## DDX50 (DExD-box helicase 50) in Bos taurus

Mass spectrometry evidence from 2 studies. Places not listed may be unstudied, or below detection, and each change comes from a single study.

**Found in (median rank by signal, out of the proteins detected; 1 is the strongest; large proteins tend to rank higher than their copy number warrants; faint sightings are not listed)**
- granulosa cells [#2100 of 4100 (1 study)]
- myoblasts [#2600 of 4800 (1 study)]

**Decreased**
- primary bovine myoblast lines derived from skeletal muscle and expanded in culture | conventional differentiation medium vs undifferentiated myoblasts in myoblast medium | 1.5× (n=2)